hsp90aa1.2 – Heat shock protein 90, alpha (cytosolic), class A member 1, Tandem duplicate 2, Danio rerio [Q5RG12]

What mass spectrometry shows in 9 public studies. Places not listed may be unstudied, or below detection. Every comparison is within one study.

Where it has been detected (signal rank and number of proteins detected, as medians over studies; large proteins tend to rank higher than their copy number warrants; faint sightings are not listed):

- PAC2 cells; no. 23 of 6400 (1 study)
- sperm; no. 110 of 4700 (1 study)
- eye; no. 250 of 2700 (1 study)
- testis; no. 160 of 1100 (1 study)
- larval trunk; no. 540 of 5700 (1 study)
- medulla oblongata; no. 220 of 580 (1 study)
- liver; no. 660 of 5200 (1 study)
- tectum and habenula; no. 280 of 720 (1 study)
- telencephalon; no. 300 of 700 (1 study)
- ventricle; no. 1200 of 5000 (1 study)
- atrium; no. 1300 of 5300 (1 study)

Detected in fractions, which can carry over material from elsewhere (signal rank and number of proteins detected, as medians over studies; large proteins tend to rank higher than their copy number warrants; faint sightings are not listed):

- retina photoreceptors, outer segments; no. 110 of 1000 (1 study)
- lens, cortex; no. 290 of 1600 (1 study)
- lens, nucleus; no. 380 of 1500 (1 study)